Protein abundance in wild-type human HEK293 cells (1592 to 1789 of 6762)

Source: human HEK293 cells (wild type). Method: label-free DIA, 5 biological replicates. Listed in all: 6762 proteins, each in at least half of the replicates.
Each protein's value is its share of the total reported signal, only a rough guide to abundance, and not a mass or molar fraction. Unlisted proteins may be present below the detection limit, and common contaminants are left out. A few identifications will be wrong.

- Coatomer subunit epsilon (COPE) | 0.011%
- Metaxin-1 (MTX1) | 0.011%
- 14 kDa phosphohistidine phosphatase (PHPT1) | 0.011%
- Serine/threonine-protein kinase 26 (STK26) | 0.011%
- Mannosyl-oligosaccharide glucosidase (MOGS) | 0.011%
- C-terminal-binding protein 2 (CTBP2) | 0.011%
- COP9 signalosome complex subunit 3 (COPS3) | 0.011%
- Cleavage and polyadenylation specificity factor subunit 1 (CPSF1) | 0.011%
- NSFL1 cofactor p47 (NSFL1C) | 0.011%
- Cofilin-2 (CFL2) | 0.011%
- Exosome complex exonuclease RRP44 (DIS3) | 0.011%
- Glucose-6-phosphate 1-dehydrogenase (G6PD) | 0.011%
- Serine/arginine repetitive matrix protein 1 (SRRM1) | 0.011%
- Thimet oligopeptidase (THOP1) | 0.011%
- ER membrane protein complex subunit 5 (MMGT1) | 0.011%
- DNA mismatch repair protein Msh6 (MSH6) | 0.011%
- Acetyl-CoA carboxylase 1 (ACACA) | 0.011%
- RNA-binding protein 12 (RBM12) | 0.011%
- Ubiquitin-like domain-containing CTD phosphatase 1 (UBLCP1) | 0.011%
- Septin-11 (SEPTIN11) | 0.011%
- ER membrane protein complex subunit 2 (EMC2) | 0.011%
- Plasma membrane calcium-transporting ATPase 1 (ATP2B1) | 0.011%
- Acylglycerol kinase, mitochondrial (AGK) | 0.011%
- V-type proton ATPase subunit G 1 (ATP6V1G1) | 0.011%
- Glycylpeptide N-tetradecanoyltransferase 1 (NMT1) | 0.011%
- Phosphoacetylglucosamine mutase (PGM3) | 0.011%
- Ribosomal oxygenase 1 (RIOX1) | 0.011%
- Regulation of nuclear pre-mRNA domain-containing protein 2 (RPRD2) | 0.011%
- Insulin-like growth factor 2 mRNA-binding protein 2 (IGF2BP2) | 0.011%
- Cullin-1 (CUL1) | 0.011%
- Calpastatin (CAST) | 0.011%
- Ras-related protein Rab-8B (RAB8B) | 0.011%
- Cytochrome c oxidase assembly factor 3 homolog, mitochondrial (COA3) | 0.011%
- ADP-ribosylation factor-like protein 2-binding protein (ARL2BP) | 0.011%
- Thiosulfate sulfurtransferase (TST) | 0.011%
- AP-1 complex subunit beta-1 (AP1B1) | 0.011%
- Replication factor C subunit 3 (RFC3) | 0.011%
- Double-strand break repair protein MRE11 (MRE11) | 0.011%
- Protein Dr1 (DR1) | 0.011%
- DNA fragmentation factor subunit alpha (DFFA) | 0.011%
- Protein scribble homolog (SCRIB) | 0.011%
- Sorting nexin-2 (SNX2) | 0.011%
- Protein FRG1 (FRG1) | 0.011%
- Reticulon-3 (RTN3) | 0.011%
- Inorganic pyrophosphatase 2, mitochondrial (PPA2) | 0.01%
- General transcription factor IIF subunit 2 (GTF2F2) | 0.01%
- 3-beta-hydroxysteroid-Delta(8),Delta(7)-isomerase (EBP) | 0.01%
- Cell division cycle protein 16 homolog (CDC16) | 0.01%
- HLA class I histocompatibility antigen, C alpha chain (HLA-C) | 0.01%
- Methylcrotonoyl-CoA carboxylase beta chain, mitochondrial (MCCC2) | 0.01%
- Chromatin assembly factor 1 subunit B (CHAF1B) | 0.01%
- C-terminal-binding protein 1 (CTBP1) | 0.01%
- Deoxyribonuclease-2-alpha (DNASE2) | 0.01%
- Protein MAK16 homolog (MAK16) | 0.01%
- Kinesin-like protein KIF2A (KIF2A) | 0.01%
- NADH dehydrogenase [ubiquinone] 1 alpha subcomplex subunit 10, mitochondrial (NDUFA10) | 0.01%
- NADH dehydrogenase [ubiquinone] iron-sulfur protein 6, mitochondrial (NDUFS6) | 0.01%
- Transmembrane emp24 domain-containing protein 5 (TMED5) | 0.01%
- Ubiquitin-conjugating enzyme E2 A (UBE2A) | 0.01%
- Hydroxymethylglutaryl-CoA synthase, cytoplasmic (HMGCS1) | 0.01%
- Calpain small subunit 1 (CAPNS1) | 0.01%
- Serine/threonine-protein kinase VRK1 (VRK1) | 0.01%
- ATP-dependent 6-phosphofructokinase, muscle type (PFKM) | 0.01%
- Nuclear pore complex protein Nup85 (NUP85) | 0.01%
- Autophagy-related protein 16-1 (ATG16L1) | 0.01%
- Iron-sulfur cluster assembly factor IBA57, mitochondrial (IBA57) | 0.01%
- ATP-binding cassette sub-family F member 2 (ABCF2) | 0.01%
- Protein PBDC1 (PBDC1) | 0.01%
- Sister chromatid cohesion protein PDS5 homolog A (PDS5A) | 0.01%
- BOS complex subunit NCLN (NCLN) | 0.01%
- Condensin complex subunit 2 (NCAPH) | 0.01%
- Chromosome alignment-maintaining phosphoprotein 1 (CHAMP1) | 0.01%
- Protein PRRC2C (PRRC2C) | 0.01%
- Serine/threonine-protein phosphatase 4 catalytic subunit (PPP4C) | 0.01%
- Cation-dependent mannose-6-phosphate receptor (M6PR) | 0.01%
- Protein PRRC2A (PRRC2A) | 0.01%
- CDGSH iron-sulfur domain-containing protein 1 (CISD1) | 0.01%
- E3 ubiquitin-protein ligase Hakai (CBLL1) | 0.01%
- DNA (cytosine-5)-methyltransferase 1 (DNMT1) | 0.01%
- Casein kinase II subunit alpha' (CSNK2A2) | 0.01%
- Tyrosine-protein kinase Yes (YES1) | 0.01%
- cAMP-dependent protein kinase type I-alpha regulatory subunit (PRKAR1A) | 0.01%
- Nuclear cap-binding protein subunit 2 (NCBP2) | 0.01%
- Desmocollin-2 (DSC2) | 0.01%
- Peflin (PEF1) | 0.01%
- Tropomodulin-3 (TMOD3) | 0.01%
- Glucosamine-6-phosphate deaminase 1 (GNPDA1) | 0.01%
- Ran-binding protein 3 (RANBP3) | 0.01%
- Surfeit locus protein 6 (SURF6) | 0.01%
- Notchless protein homolog 1 (NLE1) | 0.01%
- Coatomer subunit gamma-1 (COPG1) | 0.01%
- Uridine-cytidine kinase 2 (UCK2) | 0.01%
- N-acylneuraminate cytidylyltransferase (CMAS) | 0.01%
- Transmembrane emp24 domain-containing protein 4 (TMED4) | 0.01%
- Nuclear pore complex protein Nup205 (NUP205) | 0.01%
- ATP-binding cassette sub-family C member 4 (ABCC4) | 0.01%
- Hepatoma-derived growth factor-related protein 2 (HDGFL2) | 0.01%
- Glyoxylate reductase/hydroxypyruvate reductase (GRHPR) | 0.01%
- Aldehyde dehydrogenase family 3 member A2 (ALDH3A2) | 0.01%
- Kinectin (KTN1) | 0.01%
- Muscleblind-like protein 1 (MBNL1) | 0.01%
- Drebrin-like protein (DBNL) | 0.01%
- ATP-dependent RNA helicase DHX30 (DHX30) | 0.01%
- ATP-dependent RNA helicase DDX54 (DDX54) | 0.01%
- Long-chain-fatty-acid--CoA ligase 4 (ACSL4) | 0.01%
- Large ribosomal subunit protein mL37 (MRPL37) | 0.01%
- 2-oxoglutarate dehydrogenase complex component E1 (OGDH) | 0.01%
- Radixin (RDX) | 0.01%
- Calcium uniporter regulatory subunit MCUb, mitochondrial (MCUB) | 0.01%
- MKI67 FHA domain-interacting nucleolar phosphoprotein (NIFK) | 0.01%
- Small ribosomal subunit protein uS7m (MRPS7) | 0.01%
- 5-formyltetrahydrofolate cyclo-ligase (MTHFS) | 0.01%
- Splicing regulatory glutamine/lysine-rich protein 1 (SREK1) | 0.01%
- Uridine 5'-monophosphate synthase (UMPS) | 0.01%
- Lysine-specific demethylase 5C (KDM5C) | 0.01%
- Proteasomal ubiquitin receptor ADRM1 (ADRM1) | 0.01%
- Metastasis-associated protein MTA1 (MTA1) | 0.01%
- Phosphatidylinositol transfer protein beta isoform (PITPNB) | 0.01%
- Activity-dependent neuroprotector homeobox protein (ADNP) | 0.01%
- Proto-oncogene tyrosine-protein kinase Src (SRC) | 0.01%
- Folliculin (FLCN) | 0.01%
- Acyl carrier protein, mitochondrial (NDUFAB1) | 0.01%
- Small ribosomal subunit protein mS22 (MRPS22) | 0.01%
- Short/branched chain specific acyl-CoA dehydrogenase, mitochondrial (ACADSB) | 0.01%
- Large ribosomal subunit protein mL45 (MRPL45) | 0.01%
- Inosine triphosphate pyrophosphatase (ITPA) | 0.01%
- V-type proton ATPase subunit H (ATP6V1H) | 0.01%
- Golgi resident protein GCP60 (ACBD3) | 0.01%
- Malectin (MLEC) | 0.01%
- Ribosome biogenesis protein NOP53 (NOP53) | 0.01%
- Isocitrate dehydrogenase [NADP], mitochondrial (IDH2) | 0.01%
- E3 ubiquitin-protein ligase HUWE1 (HUWE1) | 0.01%
- Transmembrane protein 11, mitochondrial (TMEM11) | 0.01%
- Retrotransposon-derived protein PEG10 (PEG10) | 0.01%
- NADH dehydrogenase [ubiquinone] 1 alpha subcomplex subunit 12 (NDUFA12) | 0.01%
- Putative phospholipase B-like 2 (PLBD2) | 0.01%
- RNA-binding protein 34 (RBM34) | 0.01%
- Lipolysis-stimulated lipoprotein receptor (LSR) | 0.0099%
- Mitochondrial carrier homolog 2 (MTCH2) | 0.0099%
- Polynucleotide 5'-hydroxyl-kinase NOL9 (NOL9) | 0.0099%
- Probable ATP-dependent RNA helicase DDX20 (DDX20) | 0.0099%
- Putative RNA-binding protein Luc7-like 1 (LUC7L) | 0.0099%
- NADH dehydrogenase [ubiquinone] 1 alpha subcomplex subunit 9, mitochondrial (NDUFA9) | 0.0099%
- Protein transport protein Sec24C (SEC24C) | 0.0099%
- Small ribosomal subunit protein mS23 (MRPS23) | 0.0099%
- Alpha-actinin-1 (ACTN1) | 0.0099%
- Serine/threonine-protein kinase 4 (STK4) | 0.0099%
- FAS-associated factor 1 (FAF1) | 0.0099%
- Cadherin-2 (CDH2) | 0.0099%
- Growth hormone-inducible transmembrane protein (GHITM) | 0.0099%
- Long-chain fatty acid transport protein 4 (SLC27A4) | 0.0099%
- Chaperone Ric-8A (RIC8A) | 0.0099%
- Large ribosomal subunit protein uL1m (MRPL1) | 0.0099%
- cAMP-dependent protein kinase catalytic subunit alpha (PRKACA) | 0.0098%
- ATP-dependent zinc metalloprotease YME1L1 (YME1L1) | 0.0098%
- Presequence protease, mitochondrial (PITRM1) | 0.0098%
- Enhancer of mRNA-decapping protein 3 (EDC3) | 0.0098%
- Microtubule-associated protein 1B (MAP1B) | 0.0098%
- SR-related and CTD-associated factor 4 (SCAF4) | 0.0098%
- Coronin-1B (CORO1B) | 0.0098%
- RNA-binding protein RO60 (RO60) | 0.0098%
- Polyadenylate-binding protein-interacting protein 1 (PAIP1) | 0.0098%
- Epoxide hydrolase 1 (EPHX1) | 0.0098%
- Transcription elongation factor A protein 1 (TCEA1) | 0.0098%
- Small COPII coat GTPase SAR1B (SAR1B) | 0.0098%
- Ubiquitin carboxyl-terminal hydrolase 9X (USP9X) | 0.0098%
- Serine/threonine-protein kinase WNK1 (WNK1) | 0.0097%
- AP-2 complex subunit alpha-1 (AP2A1) | 0.0097%
- ERO1-like protein alpha (ERO1A) | 0.0097%
- Cingulin (CGN) | 0.0097%
- Survival motor neuron protein (SMN1) | 0.0097%
- AP-1 complex subunit gamma-1 (AP1G1) | 0.0097%
- THO complex subunit 6 (THOC6) | 0.0097%
- Protein DDI1 homolog 2 (DDI2) | 0.0097%
- U3 small nucleolar RNA-associated protein 4 homolog (UTP4) | 0.0097%
- Kinetochore protein Spc24 (SPC24) | 0.0097%
- Large ribosomal subunit protein mL66 (MRPS18A) | 0.0097%
- Metal transporter CNNM3 (CNNM3) | 0.0097%
- Protein FAM98B (FAM98B) | 0.0097%
- Proteasome adapter and scaffold protein ECM29 (ECPAS) | 0.0097%
- Beta-catenin-like protein 1 (CTNNBL1) | 0.0097%
- COP9 signalosome complex subunit 8 (COPS8) | 0.0097%
- Fanconi anemia group I protein (FANCI) | 0.0097%
- Targeting protein for Xklp2 (TPX2) | 0.0097%
- DnaJ homolog subfamily B member 11 (DNAJB11) | 0.0097%
- NADH dehydrogenase [ubiquinone] iron-sulfur protein 5 (NDUFS5) | 0.0096%
- Protein diaphanous homolog 1 (DIAPH1) | 0.0096%
- Protein FAM3C (FAM3C) | 0.0096%
- Twinfilin-1 (TWF1) | 0.0096%
- Dolichol-phosphate mannosyltransferase subunit 3 (DPM3) | 0.0096%
- Retinol dehydrogenase 11 (RDH11) | 0.0096%
- Calcium-regulated heat-stable protein 1 (CARHSP1) | 0.0096%
- U4/U6 small nuclear ribonucleoprotein Prp3 (PRPF3) | 0.0096%
- Protein phosphatase 1 regulatory subunit 7 (PPP1R7) | 0.0096%
- ATP-binding cassette sub-family D member 3 (ABCD3) | 0.0096%
- DNA ligase 3 (LIG3) | 0.0096%
- Protein transport protein Sec16A (SEC16A) | 0.0096%
- LIM and SH3 domain protein 1 (LASP1) | 0.0096%